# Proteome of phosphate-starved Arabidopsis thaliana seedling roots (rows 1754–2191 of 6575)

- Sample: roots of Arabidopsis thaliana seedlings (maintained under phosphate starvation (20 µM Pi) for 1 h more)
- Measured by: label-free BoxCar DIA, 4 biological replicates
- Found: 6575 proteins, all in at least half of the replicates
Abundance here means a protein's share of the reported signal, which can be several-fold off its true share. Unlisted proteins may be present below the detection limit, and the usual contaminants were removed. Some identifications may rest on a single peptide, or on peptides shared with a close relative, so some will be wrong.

BSK3 (Serine/threonine-protein kinase BSK3): 86 ppm; At1g16740 (50S ribosomal protein L20): 86 ppm; SYNC2 (Asparagine--tRNA ligase, cytoplasmic 2): 86 ppm; PSBS (Photosystem II 22 kDa protein, chloroplastic): 86 ppm; GEP (Probable glutamyl endopeptidase, chloroplastic): 86 ppm; CYP71B28 (Cytochrome P450 71B28): 86 ppm; PGL2 (Probable 6-phosphogluconolactonase 2): 86 ppm; VAMP711 (Vesicle-associated membrane protein 711): 86 ppm; RHIP1 (RGS1-HXK1-interacting protein 1): 86 ppm; EDS1 (Protein EDS1): 86 ppm; At5g11680 (Classical AGP protein): 86 ppm; At5g38100 (Probable S-adenosylmethionine-dependent methyltransferase At5g38100): 86 ppm; KDSA1 (2-dehydro-3-deoxyphosphooctonate aldolase 1): 86 ppm; PAP2 (Probable plastid-lipid-associated protein 2, chloroplastic): 86 ppm.
CP33 (RNA-binding protein CP33, chloroplastic): 86 ppm; SR34 (Serine/arginine-rich-splicing factor SR34): 86 ppm; QCR7-1 (Cytochrome b-c1 complex subunit 7-1, mitochondrial): 86 ppm; At5g27410 (Branched-chain-amino-acid aminotransferase-like protein 2): 85 ppm; BGLU46 (Beta-glucosidase 46): 85 ppm; PEX22 (Peroxisome biogenesis protein 22): 85 ppm; DER1 (Derlin-1): 85 ppm; EIF(ISO)4G1 (Eukaryotic translation initiation factor isoform 4G-1): 85 ppm; SMT1 (Cycloartenol-C-24-methyltransferase): 84 ppm; PPC4-2 (Probable protein phosphatase 2C 21): 84 ppm; MET1 (Protein MET1, chloroplastic): 84 ppm; At1g30540 (N-acetyl-D-glucosamine kinase): 84 ppm; MDH2 (Malate dehydrogenase 2, cytoplasmic): 84 ppm; At3g60450 (Phosphoglycerate mutase family protein): 84 ppm.
At3g48140 ((thale cress) hypothetical protein): 84 ppm; BCHC2 (BEACH domain-containing protein C2): 84 ppm; TUBB7 (Tubulin beta-7 chain): 84 ppm; AT1G74910.1: 84 ppm; At2g33255 (Haloacid dehalogenase-like hydrolase domain-containing protein At2g33255): 84 ppm; SEC3A (Exocyst complex component SEC3A): 84 ppm; COG2 (Conserved oligomeric Golgi complex subunit 2): 83 ppm; At4g23470 (PLAC8 family protein): 83 ppm; At3g15610 (Serine-threonine kinase receptor-associated protein): 83 ppm; At1g02080 (Uncharacterized protein At1g02080): 83 ppm; HGO (Homogentisate 1,2-dioxygenase): 83 ppm; TUBA6 (Tubulin alpha-6 chain): 83 ppm; GLB1 (Nitrogen regulatory protein P-II homolog): 83 ppm; PSL4 (Glucosidase 2 subunit beta): 83 ppm.
EBM (Mannosylglycoprotein endo-beta-mannosidase): 83 ppm; PIP1-5 (Probable aquaporin PIP1-5): 83 ppm; AT2G47960.1: 83 ppm; UGT76C5 (UDP-glycosyltransferase 76C5): 83 ppm; At3g02420 (AT3g02420/F16B3_5): 83 ppm; At2g07360 (Uncharacterized protein At2g07360): 83 ppm; At1g30730 (Berberine bridge enzyme-like 11): 83 ppm; PMK (Phosphomevalonate kinase, peroxisomal): 82 ppm; SEC6 (Exocyst complex component SEC6): 82 ppm; AUX1 (Auxin transporter protein 1): 82 ppm; At5g48480 (Uncharacterized protein At5g48480): 82 ppm; SEC23F (Protein transport protein SEC23 F): 82 ppm; AT3G54200.1: 82 ppm; NIC3 (Nicotinamidase 3): 82 ppm.
SSU3 (3-isopropylmalate dehydratase small subunit 3): 82 ppm; TMN6 (Transmembrane 9 superfamily member 6): 82 ppm; PFP-BETA2 (Pyrophosphate--fructose 6-phosphate 1-phosphotransferase subunit beta 2): 82 ppm; At1g60070 (AP-1 complex subunit gamma-2): 82 ppm; SSL6 (Protein STRICTOSIDINE SYNTHASE-LIKE 6): 82 ppm; AT2S2/AT2S3 (2S seed storage protein 2): 81 ppm; At3g15180 (ARM repeat superfamily protein): 81 ppm; At4g26620 (Sucrase-like protein): 81 ppm; RABA1A (Ras-related protein RABA1a): 81 ppm; PAF1 (Proteasome subunit alpha type-1-A): 81 ppm; At2g35830 (AT2G35830 protein): 81 ppm; CAS1 (Cycloartenol synthase): 81 ppm; GSH2 (Glutathione synthetase, chloroplastic): 81 ppm; At3g04480 (Diphthine--ammonia ligase): 81 ppm.
AT1G50560.1: 81 ppm; AHASS2 (Acetolactate synthase small subunit 2, chloroplastic): 81 ppm; AT5G38530.1: 81 ppm; RPS10A (Small ribosomal subunit protein eS10z): 81 ppm; HIPL1 (HIPL1 protein): 81 ppm; At3g47000 (Glycosyl hydrolase family protein): 81 ppm; NIA1 (Nitrate reductase [NADH] 1): 81 ppm; IBR3 (Probable acyl-CoA dehydrogenase IBR3): 81 ppm; At4g31810 (Small ribosomal subunit protein mS47): 80 ppm; ALG9 (Alpha-1,2-mannosyltransferase ALG9): 80 ppm; ASA2 (Anthranilate synthase alpha subunit 2, chloroplastic): 80 ppm; At5g07340 (Calnexin homolog 2): 80 ppm; HSP70-14 (Heat shock 70 kDa protein 14): 80 ppm; At1g30700 (Berberine bridge enzyme-like 8): 80 ppm.
ECHIA (Probable enoyl-CoA hydratase 1, peroxisomal): 80 ppm; FER1 (Ferritin-1, chloroplastic): 80 ppm; At1g33700 (Non-lysosomal glucosylceramidase): 80 ppm; ATPC1 (ATP synthase gamma chain 1, chloroplastic): 80 ppm; CAMTA2 (Calmodulin-binding transcription activator 2): 80 ppm; IDH6 (Isocitrate dehydrogenase [NAD] catalytic subunit 6, mitochondrial): 80 ppm; GPX6 (Probable phospholipid hydroperoxide glutathione peroxidase 6, mitochondrial): 80 ppm; THY-2 (Bifunctional dihydrofolate reductase-thymidylate synthase 2): 80 ppm; LSM2 (Sm-like protein LSM2): 80 ppm; PNSL3 (Photosynthetic NDH subunit of lumenal location 3, chloroplastic): 80 ppm; THY-1 (Bifunctional dihydrofolate reductase-thymidylate synthase 1): 80 ppm; RPL36AA (Large ribosomal subunit protein eL42z/eL42y): 79 ppm; AT1G20220.1: 79 ppm; BIR2 (Inactive LRR receptor-like serine/threonine-protein kinase BIR2): 79 ppm.
At3g57050 (Cystathionine beta-lyase, chloroplastic): 79 ppm; At5g15680 ((thale cress) hypothetical protein): 79 ppm; ABCD1 (ABC transporter D family member 1): 79 ppm; At5g64250 (Uncharacterized protein): 79 ppm; At2g42230 (TBCC domain-containing protein 1): 79 ppm; UBC36 (Ubiquitin-conjugating enzyme E2 36): 79 ppm; MCCA (Methylcrotonoyl-CoA carboxylase subunit alpha, mitochondrial): 79 ppm; SRP19 (Signal recognition particle 19 kDa protein): 79 ppm; At5g19100 (Eukaryotic aspartyl protease family protein): 79 ppm; CYP71B6 (Cytochrome P450 71B6): 79 ppm; HSP70-7 (Heat shock 70 kDa protein 7, chloroplastic): 79 ppm; At5g38840 (FHA domain-containing protein): 79 ppm; DPE2 (4-alpha-glucanotransferase DPE2): 79 ppm; ACH2 (Acyl-CoA hydrolase 2): 79 ppm.
GGH2 (Gamma-glutamyl hydrolase 2): 78 ppm; ALDH3F1 (Aldehyde dehydrogenase family 3 member F1): 78 ppm; At2g21270 ((thale cress) hypothetical protein): 78 ppm; At5g28220 (ER membrane protein complex subunit 2): 78 ppm; RPL2-N (Large ribosomal subunit protein uL2mz, N-terminal part): 78 ppm; OVA5 (Lysine--tRNA ligase, chloroplastic/mitochondrial): 78 ppm; U2AF65A (Splicing factor U2af large subunit A): 78 ppm; LACS8 (Long chain acyl-CoA synthetase 8): 78 ppm; PER8 (Peroxidase 8): 78 ppm; At4g35360 (Pantothenate kinase): 78 ppm; At4g26220 (Probable caffeoyl-CoA O-methyltransferase At4g26220): 78 ppm; SAR1A (Small COPII coat GTPase SAR1A): 78 ppm; NPC3 (Non-specific phospholipase C3): 78 ppm; RSZ22 (Serine/arginine-rich splicing factor RSZ22): 78 ppm.
SCP2 (Sterol carrier protein 2): 78 ppm; MPC3 (Mitochondrial pyruvate carrier 3): 78 ppm; At4g22485 (Bifunctional inhibitor/lipid-transfer protein/seed storage 2S albumin superfamily protein): 78 ppm; TRX2 (Thioredoxin H2): 78 ppm; AT4G10750.1: 77 ppm; CBSCBSPB1 (CBS domain-containing protein CBSCBSPB1): 77 ppm; HSP70-16 (Heat shock 70 kDa protein 16): 77 ppm; At1g49750 (At1g49750): 77 ppm; SRP9 (Signal recognition particle 9 kDa protein): 77 ppm; PHB1 (Prohibitin-1, mitochondrial): 77 ppm; At4g30220 (Probable small nuclear ribonucleoprotein F): 77 ppm; UGT85A2 (UDP-glycosyltransferase 85A2): 77 ppm; ENO3 (Cytosolic enolase 3): 77 ppm; AT3G50590.1: 77 ppm.
MSSP1 (Monosaccharide-sensing protein 1): 77 ppm; At3g07180 (GPI transamidase component PIG-S-like protein): 77 ppm; ILL4 (IAA-amino acid hydrolase ILR1-like 4): 77 ppm; RGTA1 (Geranylgeranyl transferase type-2 subunit alpha 1): 77 ppm; SPT6 (Transcription elongation factor SPT6 homolog): 77 ppm; CYP705A1 (Cytochrome P450 705A1): 77 ppm; STL2P (SEC12-like protein 2): 77 ppm; FTSH8 (ATP-dependent zinc metalloprotease FTSH 8, chloroplastic): 76 ppm; PAE2 (Proteasome subunit alpha type-5-B): 76 ppm; PRA1F2 (PRA1 family protein F2): 76 ppm; TIF4A-3 (Eukaryotic initiation factor 4A-3): 76 ppm; MTK (Methylthioribose kinase): 76 ppm; SCPL11 (Serine carboxypeptidase-like 11): 76 ppm; RGXT3 (UDP-D-xylose:L-fucose alpha-1,3-D-xylosyltransferase 3): 76 ppm.
MDAR4 (Monodehydroascorbate reductase 4, peroxisomal): 76 ppm; PDF2.5 (Defensin-like protein 6): 76 ppm; At3g02710 (ARM repeat superfamily protein): 76 ppm; TFIIB1/TFIIB2 (Transcription initiation factor IIB-1): 76 ppm; PRA1D (PRA1 family protein D): 76 ppm; CLPR3 (ATP-dependent Clp protease proteolytic subunit-related protein 3, chloroplastic): 76 ppm; RDL2 (Probable cysteine protease RDL2): 76 ppm; MNS1 (Mannosyl-oligosaccharide 1,2-alpha-mannosidase MNS1): 76 ppm; VPS54 (Vacuolar protein sorting-associated protein 54, chloroplastic): 76 ppm; RANGAP1 (RAN GTPase-activating protein 1): 75 ppm; At5g58110 (AT5g58110/k21l19_90): 75 ppm; EXLA1 (Expansin-like A1): 75 ppm; TENA_E (Bifunctional TENA-E protein): 75 ppm; PLPZETA2 (Phospholipase D zeta 2): 75 ppm.
At1g57770 (FAD/NAD(P)-binding oxidoreductase family protein): 75 ppm; RD19A (Cysteine protease RD19A): 75 ppm; VPS39 (Vacuolar sorting protein 39): 75 ppm; CLMP1 (Protein CLMP1): 75 ppm; GRF9 (14-3-3-like protein GF14 mu): 75 ppm; UBA2 (Ubiquitin-activating enzyme E1 2): 75 ppm; CPEFG (Elongation factor G, chloroplastic): 75 ppm; 4CLL5 (Peroxisomal OPC-8:0-CoA ligase 1): 75 ppm; ALPHAC-AD (AP-2 complex subunit alpha-2): 75 ppm; PIS1/PIS2 (CDP-diacylglycerol--inositol 3-phosphatidyltransferase 1): 75 ppm; At1g22280 (Probable protein phosphatase 2C 9): 75 ppm; At4g22000 ((thale cress) hypothetical protein): 75 ppm; CYP19-4 (Peptidyl-prolyl cis-trans isomerase CYP19-4): 75 ppm; LIR1 (Light-regulated protein 1, chloroplastic): 75 ppm.
At1g76810 (Translation initiation factor IF-2 like protein): 75 ppm; HEN2 (DExH-box ATP-dependent RNA helicase DExH10): 74 ppm; AIP1-2 (Actin-interacting protein 1-2): 74 ppm; At2g37500 (Arginine biosynthesis bifunctional protein ArgJ, chloroplastic): 74 ppm; At5g01800 (Pulmonary surfactant-associated protein B): 74 ppm; APY2 (Apyrase 2): 74 ppm; AT5G64420.1: 74 ppm; PRMT14 (Probable histone-arginine methyltransferase 1.4): 74 ppm; OEP80 (Outer envelope protein 80, chloroplastic): 74 ppm; At5g09550 (Guanosine nucleotide diphosphate dissociation inhibitor At5g09550): 74 ppm; TIC56 (Protein TIC 56, chloroplastic): 74 ppm; ATS3B (Embryo-specific protein ATS3B): 74 ppm; AT4G35490.1: 74 ppm; TOC159 (Translocase of chloroplast 159, chloroplastic): 74 ppm.
VPS11 (Vacuolar protein-sorting-associated protein 11 homolog): 74 ppm; At3g23740 (Uncharacterized protein): 74 ppm; MOB1B/MOB1A (MOB kinase activator-like 1B): 74 ppm; RPL1 (Large ribosomal subunit protein uL1c): 74 ppm; GCD1 (Small ribosomal subunit protein mS75): 74 ppm; AT4G00860.1: 74 ppm; SKD1 (Protein SUPPRESSOR OF K(+) TRANSPORT GROWTH DEFECT 1): 73 ppm; EXPA4 (Expansin-A4): 73 ppm; RH38 (DEAD-box ATP-dependent RNA helicase 38): 73 ppm; PPCS1 (Phosphopantothenate--cysteine ligase 1): 73 ppm; RPS19C (Small ribosomal subunit protein eS19x): 73 ppm; At1g72480 (Uncharacterized protein At1g72480): 73 ppm; PER7 (Peroxidase 7): 73 ppm; TOL6 (TOM1-like protein 6): 73 ppm.
At2g34050 (ATP synthase mitochondrial F1 complex assembly factor 1): 73 ppm; At2g27730 (Uncharacterized protein At2g27730, mitochondrial): 73 ppm; At3g44190 (FAD/NAD(P)-binding oxidoreductase family protein): 73 ppm; CHI1 (Chalcone--flavanone isomerase 1): 73 ppm; AT5G05500.1: 73 ppm; TOPP8 (Serine/threonine-protein phosphatase PP1 isozyme 8): 73 ppm; At5g01010 (Uncharacterized protein At5g01010): 73 ppm; IDH2 (Isocitrate dehydrogenase [NAD] regulatory subunit 2, mitochondrial): 73 ppm; HEMB1 (Delta-aminolevulinic acid dehydratase 1, chloroplastic): 73 ppm; LON1 (Lon protease homolog 1, mitochondrial): 73 ppm; AT3G23640.1: 72 ppm; At4g15393 (Uncharacterized protein): 72 ppm; IMDH3 (3-isopropylmalate dehydrogenase 3, chloroplastic): 72 ppm; At2g03820 (60S ribosomal export protein NMD3): 72 ppm.
HEMC (Porphobilinogen deaminase, chloroplastic): 72 ppm; PGIP2 (Polygalacturonase inhibitor 2): 72 ppm; TFCB (Tubulin-folding cofactor B): 72 ppm; PER54 (Peroxidase 54): 72 ppm; At3g07230 (Wound-induced basic protein): 72 ppm; At4g35500 (non-specific serine/threonine protein kinase): 72 ppm; LYSA2 (Diaminopimelate decarboxylase 2, chloroplastic): 72 ppm; AT5G51150.1: 72 ppm; PPDK (Pyruvate, phosphate dikinase 1, chloroplastic): 72 ppm; LPEAT1 (Lysophospholipid acyltransferase LPEAT1): 72 ppm; DAPB3 (Dihydrodipicolinate reductase-like protein CRR1, chloroplastic): 72 ppm; At2g34460 (Uncharacterized protein At2g34460, chloroplastic): 72 ppm; At3g18280 ((thale cress) hypothetical protein): 72 ppm; RBL20 (Rhomboid-like protein 20): 72 ppm.
NAP1;2 (Nucleosome assembly protein 1;2): 72 ppm; LFNR2 (Ferredoxin--NADP reductase, leaf isozyme 2, chloroplastic): 71 ppm; PTP1 (Protein-tyrosine-phosphatase PTP1): 71 ppm; At2g20690 (Riboflavin synthase): 71 ppm; ATR1 (NADPH--cytochrome P450 reductase 1): 71 ppm; PGD3 (6-phosphogluconate dehydrogenase, decarboxylating 3, chloroplastic): 71 ppm; RPS28A (Small ribosomal subunit protein eS28z/eS28y): 71 ppm; GSTU6 (Glutathione S-transferase U6): 71 ppm; AXR4 (Protein AUXIN RESPONSE 4): 71 ppm; RPN11 (26S proteasome non-ATPase regulatory subunit 14 homolog): 71 ppm; At3g27220 (Kelch repeat-containing protein At3g27220): 71 ppm; MED23 (Mediator of RNA polymerase II transcription subunit 23): 71 ppm; MRF3 (MA3 DOMAIN-CONTAINING TRANSLATION REGULATORY FACTOR 3): 71 ppm; NCBP (Eukaryotic translation initiation factor NCBP): 71 ppm.
XYLA (Xylose isomerase): 71 ppm; KDSB (3-deoxy-manno-octulosonate cytidylyltransferase, mitochondrial): 71 ppm; At5g27430 (Signal peptidase complex subunit 3B): 71 ppm; ATG7 (Ubiquitin-like modifier-activating enzyme atg7): 71 ppm; At1g52670 ((thale cress) hypothetical protein): 71 ppm; At2g26730 (Probable inactive receptor kinase At2g26730): 71 ppm; AT2G45510.1: 71 ppm; SR34A (Serine/arginine-rich splicing factor SR34A): 70 ppm; HST1 (Protein HASTY 1): 70 ppm; CFIS2 (Pre-mRNA cleavage factor Im 25 kDa subunit 2): 70 ppm; At2g44050 (6,7-dimethyl-8-ribityllumazine synthase, chloroplastic): 70 ppm; At1g60770 (Large ribosomal subunit protein mL101 (rPPR4)): 70 ppm; STP13 (Sugar transport protein 13): 70 ppm; GSTU1 (Glutathione S-transferase U1): 70 ppm.
At2g43180 (Phosphoenolpyruvate carboxylase family protein): 70 ppm; LHCB4.2 (Chlorophyll a-b binding protein CP29.2, chloroplastic): 70 ppm; APXS (L-ascorbate peroxidase S, chloroplastic/mitochondrial): 70 ppm; RH20 (DEAD-box ATP-dependent RNA helicase 20): 70 ppm; At1g67680 (Signal recognition particle subunit SRP72): 70 ppm; DCI1 (Delta(3,5)-Delta(2,4)-dienoyl-CoA isomerase, peroxisomal): 70 ppm; ENT1 (Equilibrative nucleotide transporter 1): 70 ppm; EGC2 (EG45-like domain containing protein 2): 70 ppm; At2g25530 (AFG1-like ATPase family protein): 70 ppm; At5g13360 (Auxin-responsive GH3 family protein): 70 ppm; NUP205 (Nuclear pore complex protein NUP205): 69 ppm; AT3G07480.1: 69 ppm; YY1 (Zinc finger transcription factor YY1): 69 ppm; At3g20790 (NAD(P)-binding Rossmann-fold superfamily protein): 69 ppm.
AGD7 (ADP-ribosylation factor GTPase-activating protein AGD7): 69 ppm; At4g28740 (LOW PSII ACCUMULATION-like protein): 69 ppm; PUR5 (Phosphoribosylformylglycinamidine cyclo-ligase, chloroplastic): 69 ppm; LYM1 (LysM domain-containing GPI-anchored protein 1): 69 ppm; At2g47710 (Adenine nucleotide alpha hydrolases-like superfamily protein): 69 ppm; SFR2 (Galactolipid galactosyltransferase SFR2, chloroplastic): 69 ppm; HP30-1 (Chloroplastic import inner membrane translocase subunit HP30-1): 69 ppm; SPS3 (Solanesyl diphosphate synthase 3, chloroplastic/mitochondrial): 69 ppm; ECT2 (YTH domain-containing protein ECT2): 69 ppm; RPL18 (Large ribosomal subunit protein uL18c): 68 ppm; RGTB1 (Geranylgeranyl transferase type-2 subunit beta 1): 68 ppm; At1g77330 (1-aminocyclopropane-1-carboxylate oxidase 5): 68 ppm; At2g04690 (Pyridoxamine 5'-phosphate oxidase family protein): 68 ppm; ACLB-1 (ATP-citrate synthase beta chain protein 1): 68 ppm.
XTH12 (Probable xyloglucan endotransglucosylase/hydrolase protein 12): 68 ppm; HSP70-4 (Heat shock 70 kDa protein 4): 68 ppm; PAB8 (Polyadenylate-binding protein 8): 68 ppm; ALY2 (THO complex subunit 4B): 68 ppm; HIPP25 (Heavy metal-associated isoprenylated plant protein 25): 68 ppm; CESA3 (Cellulose synthase A catalytic subunit 3 [UDP-forming]): 68 ppm; At3g62920 ((thale cress) hypothetical protein): 68 ppm; EXL2 (Protein EXORDIUM-like 2): 68 ppm; ABCB19 (ABC transporter B family member 19): 68 ppm; RBG7 (Glycine-rich RNA-binding protein 7): 68 ppm; At1g13160 (Protein SDA1): 68 ppm; AT2G30200.1: 68 ppm; KEG (E3 ubiquitin-protein ligase KEG): 68 ppm; At5g47030 (ATP synthase subunit delta', mitochondrial): 68 ppm.
CYP72A14 (Cytochrome P450 72A14): 68 ppm; NLP3 (Omega-amidase, chloroplastic): 68 ppm; At1g64950 (Cytochrome P450): 68 ppm; At1g73110 (Ribulose bisphosphate carboxylase/oxygenase activase, chloroplastic): 67 ppm; PNC2 (Peroxisomal adenine nucleotide carrier 2): 67 ppm; APS1 (Glucose-1-phosphate adenylyltransferase small subunit, chloroplastic): 67 ppm; CLC-A (Chloride channel protein CLC-a): 67 ppm; DRT102 (DNA damage-repair/toleration protein DRT102): 67 ppm; GLTP1 (Glycolipid transfer protein 1): 67 ppm; At4g10480 (Nascent polypeptide-associated complex subunit alpha-like protein 4): 67 ppm; At2g19880 (ceramide glucosyltransferase): 67 ppm; RH5 (DEAD-box ATP-dependent RNA helicase 5): 67 ppm; ERF1-2 (Eukaryotic peptide chain release factor subunit 1-2): 67 ppm; AT3G19780.1: 67 ppm.
At3g25700 (Eukaryotic aspartyl protease family protein): 67 ppm; At4g36210 (Transmembrane/coiled-coil protein (DUF726)): 67 ppm; RPL28C (Large ribosomal subunit protein eL28y): 67 ppm; SDH5 (Succinate dehydrogenase subunit 5, mitochondrial): 67 ppm; AT4G38920.2: 67 ppm; At1g19130 (RmlC-like jelly roll fold protein): 67 ppm; UCH2 (Ubiquitin carboxyl-terminal hydrolase 2): 67 ppm; SEC24B (Protein transport protein SEC24 B): 67 ppm; At3g15710 (signal peptidase I): 67 ppm; At5g46070 (Uncharacterized protein At5g46070): 67 ppm; EMB3004 (Bifunctional 3-dehydroquinate dehydratase/shikimate dehydrogenase, chloroplastic): 66 ppm; SEC13A (Protein transport protein SEC13 homolog A): 66 ppm; At1g73620 (Pathogenesis-related thaumatin superfamily protein): 66 ppm; At3g27570 (AT3g27570/MMJ24_12): 66 ppm.
CHR11 (ISWI chromatin-remodeling complex ATPase CHR11): 66 ppm; MPK8 (Mitogen-activated protein kinase 8): 66 ppm; SBP3 (Selenium-binding protein 3): 66 ppm; At5g24460 (Uncharacterized protein): 66 ppm; RPL30B (Large ribosomal subunit protein eL30y): 66 ppm; At4g34150 (At4g34150): 66 ppm; PP2A2 (Serine/threonine-protein phosphatase PP2A-2 catalytic subunit): 66 ppm; RTNLB4 (Reticulon-like protein B4): 66 ppm; AT3G63160.1: 66 ppm; CBP20 (Nuclear cap-binding protein subunit 2): 66 ppm; RPS21C (Small ribosomal subunit protein eS21y): 66 ppm; ALB3L3 (ALBINO3-like protein 3, mitochondrial): 66 ppm; ycf4 (Photosystem I assembly protein Ycf4): 66 ppm; ABCA2 (ABC transporter A family member 2): 66 ppm.
TPR4 (Topless-related protein 4): 66 ppm; CYP20-1 (Peptidyl-prolyl cis-trans isomerase CYP20-1): 66 ppm; MKK5 (Mitogen-activated protein kinase kinase 5): 66 ppm; At4g35750 (AT4G35750 protein): 66 ppm; PME44 (Probable pectinesterase/pectinesterase inhibitor 44): 66 ppm; NUP155 (Nuclear pore complex protein NUP155): 66 ppm; HMT-2 (Homocysteine S-methyltransferase 2): 66 ppm; At3g46100 (Histidine--tRNA ligase, chloroplastic/mitochondrial): 66 ppm; KOR2 (Endoglucanase 7): 66 ppm; CLPP4 (ATP-dependent Clp protease proteolytic subunit 4, chloroplastic): 65 ppm; FTIP4 (FT-interacting protein 4): 65 ppm; At4g17550 (Putative glycerol-3-phosphate transporter 4): 65 ppm; CYN (Cyanate hydratase): 65 ppm; At1g30720 (Berberine bridge enzyme-like 10): 65 ppm.
TIM21 (Probable mitochondrial import inner membrane translocase subunit TIM21): 65 ppm; TOM9-2 (Mitochondrial import receptor subunit TOM9-2): 65 ppm; UPL2 (E3 ubiquitin-protein ligase UPL2): 65 ppm; PDS (15-cis-phytoene desaturase, chloroplastic/chromoplastic): 65 ppm; HINT1 (Adenylylsulfatase HINT1): 65 ppm; At1g53710 (Calcineurin-like metallo-phosphoesterase superfamily protein): 65 ppm; MEFG2 (Elongation factor G-2, mitochondrial): 65 ppm; PGL4 (Probable 6-phosphogluconolactonase 4): 65 ppm; TPLATE (Protein TPLATE): 65 ppm; At2g18110 (Elongation factor 1-delta 2): 65 ppm; DAAT (D-amino-acid transaminase, chloroplastic): 65 ppm; TGA5 (Transcription factor TGA5): 65 ppm; AT2G23630.1: 65 ppm; JAL16 (Jacalin-related lectin 16): 65 ppm.
HERK1 (Receptor-like protein kinase HERK 1): 65 ppm; At5g67290 (Uncharacterized protein At5g67290): 65 ppm; RPS7 (Small ribosomal subunit protein uS7m): 65 ppm; At2g28790 (Pathogenesis-related thaumatin superfamily protein): 65 ppm; At4g09750 (NAD(P)-binding Rossmann-fold superfamily protein): 65 ppm; RBP47C' (Polyadenylate-binding protein RBP47C'): 64 ppm; B''DELTA (Probable serine/threonine protein phosphatase 2A regulatory subunit B''delta): 64 ppm; At1g64880 (S5 DRBM domain-containing protein): 64 ppm; PSP (Phosphoserine phosphatase, chloroplastic): 64 ppm; CYP19-3 (Peptidyl-prolyl cis-trans isomerase CYP19-3): 64 ppm; CYP71A16 (Cytochrome P450 71A16): 64 ppm; ABCB11 (ABC transporter B family member 11): 64 ppm; SOT17 (Cytosolic sulfotransferase 17): 64 ppm; At2g16930 (50S ribosomal protein L27): 64 ppm.
At4g18030 (Probable methyltransferase PMT14): 64 ppm; At5g46230 (Uncharacterized protein At5g46230): 64 ppm; At4g32285 (Probable clathrin assembly protein At4g32285): 64 ppm; At1g60970/At4g08520 (Coatomer subunit zeta-1): 64 ppm; At2g25280 (Protein MEMO1): 64 ppm; LHCB1.3 (Chlorophyll a-b binding protein 1, chloroplastic): 64 ppm; DPE1 (4-alpha-glucanotransferase DPE1, chloroplastic/amyloplastic): 64 ppm; CPK10 (Calcium-dependent protein kinase 10): 64 ppm; HIT4 (Protein HEAT INTOLERANT 4): 64 ppm; CSY2 (Citrate synthase 2, peroxisomal): 64 ppm; At2g40800 ((thale cress) hypothetical protein): 64 ppm; BSL2 (Serine/threonine-protein phosphatase BSL2): 64 ppm; At2g24330 (Uncharacterized protein At2g24330): 64 ppm; AT1G60850.1: 64 ppm.
PVA11 (Vesicle-associated protein 1-1): 64 ppm; At5g59250 (D-xylose-proton symporter-like 3, chloroplastic): 64 ppm; FTSHI2 (Probable inactive ATP-dependent zinc metalloprotease FTSHI 2, chloroplastic): 64 ppm; FUT6 (Fucosyltransferase 6): 64 ppm; ILR1 (IAA-amino acid hydrolase ILR1): 64 ppm; At5g58090 (Glucan endo-1,3-beta-glucosidase 6): 63 ppm; At4g27740 (Protein yippee-like At4g27740): 63 ppm; At3g59500 (Integral membrane HRF1 family protein): 63 ppm; AHL3/AHL4 (AT-hook motif nuclear-localized protein 3): 63 ppm; AAE18 (Probable acyl-activating enzyme 18, peroxisomal): 63 ppm; AT1G29250.1: 63 ppm; PDF2.3 (Defensin-like protein 1): 63 ppm; ABCF4 (ABC transporter F family member 4): 63 ppm; CSN4 (COP9 signalosome complex subunit 4): 63 ppm.
At4g01410 (At4g01410): 63 ppm; MLO1 (MLO-like protein 1): 63 ppm; At4g12340 (AT4g12340/T4C9_180): 63 ppm; SCL30A (Serine/arginine-rich SC35-like splicing factor SCL30A): 63 ppm; SAC9 (Probable phosphoinositide phosphatase SAC9): 63 ppm; ACLA-3 (ATP-citrate synthase alpha chain protein 3): 63 ppm; GSTU21 (Glutathione S-transferase U21): 63 ppm; GPL1 (GLABROUS1 enhancer-binding protein-like 1): 63 ppm; At1g19710 ((thale cress) hypothetical protein): 63 ppm; At2g16940 (At2g16940): 63 ppm; MOCS3 (Adenylyltransferase and sulfurtransferase MOCS3): 63 ppm; GAMMACAL1 (Gamma carbonic anhydrase-like 1, mitochondrial): 63 ppm; At2g26780 (ARM repeat superfamily protein): 63 ppm; JMJ21 (Lysine-specific demethylase JMJ21): 63 ppm.
RPL6 (Large ribosomal subunit protein uL6c): 63 ppm; P23-1 (Co-chaperone protein p23-1): 63 ppm; EMB1187 (Probable ethanolamine kinase): 63 ppm; CAD1 (Probable cinnamyl alcohol dehydrogenase 1): 62 ppm.